ACBD5, Acyl-CoA-binding domain-containing protein 5 in Gallus gallus

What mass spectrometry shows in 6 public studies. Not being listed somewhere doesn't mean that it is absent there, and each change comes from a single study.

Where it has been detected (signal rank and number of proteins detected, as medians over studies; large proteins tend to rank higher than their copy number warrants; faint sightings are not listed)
  liver: rank 1400 of 3300 (2 studies, 710 to 2000)
  DT40 cells: rank 2500 of 6100 (1 study)
  brain: rank 3900 of 6300 (1 study)
  bursa of Fabricius (Gallus gallus with Reticuloendotheliosis virus): rank 3800 of 5600 (1 study)

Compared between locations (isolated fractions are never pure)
  Gallus gallus embryo cells | migrasomes (collagen) vs cell body | 1.7-fold lower (n=3)
  Gallus gallus embryo cells | migrasomes (trypsin) vs cell body | 1.5-fold lower (n=2)